== Cricetulus griseus SUCLA2, Succinate--CoA ligase ==

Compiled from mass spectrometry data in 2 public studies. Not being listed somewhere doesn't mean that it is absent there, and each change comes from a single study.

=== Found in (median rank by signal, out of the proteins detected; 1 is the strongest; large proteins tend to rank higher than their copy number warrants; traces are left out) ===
CHO cells — #440 of 1100 (1 study)
V79 cells — #1400 of 2200 (1 study)

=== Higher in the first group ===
CHO DP-12 cells in fed-batch suspension culture, day 8; concentrated feed (hyperosmolality) vs control medium addition, day 8: 2.1-fold (n=4)